## Glyp – Glycogen phosphorylase, Drosophila melanogaster [Q9XTL9]

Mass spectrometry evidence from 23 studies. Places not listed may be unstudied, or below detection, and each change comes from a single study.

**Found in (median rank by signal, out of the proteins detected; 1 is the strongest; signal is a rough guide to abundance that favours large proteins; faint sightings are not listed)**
  prepupa	#32 of 6900 (1 study)
  head	#31 of 4600 (4 studies, 10 to 46)
  preblastoderm embryo extract	#29 of 2500 (1 study)
  whole body	#35 of 2500 (4 studies, 12 to 44)
  larva	#76 of 5100 (2 studies, 73 to 79)
  embryo	#88 of 1600 (1 study)
  female reproductive tract	#100 of 1700 (1 study)
  flight muscle	#130 of 2200 (1 study)
  testis	#260 of 5700 (1 study)
  midgut	#140 of 1400 (3 studies, 140 to 210)
  S2R+ cells	#390 of 4200 (1 study)
  S2 cells	#590 of 1400 (1 study)
  male accessory gland	#680 of 1500 (1 study)
  S2 cells (Drosophila melanogaster with Cricket paralysis virus)	#670 of 1400 (1 study)

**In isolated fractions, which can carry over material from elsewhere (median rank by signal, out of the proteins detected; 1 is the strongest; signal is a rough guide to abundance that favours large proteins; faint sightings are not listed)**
  brain, mitochondria	#54 of 2000 (1 study)
  L2-4 cells, cytoplasm	#930 of 3300 (1 study)

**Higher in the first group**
  P. entomophila infection (6 h) vs uninfected, in dissected guts of adult male Drosophila melanogaster: 1.8× (n=5)
  P. entomophila infection (16 h) vs uninfected, in dissected guts of adult male Drosophila melanogaster: 1.9× (n=5)
  P. entomophila infection (16 h) vs uninfected, in dissected guts of adult female Drosophila melanogaster: 1.6× (n=5)

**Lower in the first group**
  POLγ exonuclease-deficient mtDNA mutator vs tamas wild-type control, in fat body of third instar Drosophila melanogaster larvae: 1.5× (n=4)
  salm knockdown vs wild type, in indirect flight muscles of adult Drosophila melanogaster: 3.8× (n=2)

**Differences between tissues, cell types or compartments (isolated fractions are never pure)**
  jump muscle vs flight muscle, in Drosophila melanogaster: 11× lower (n=2)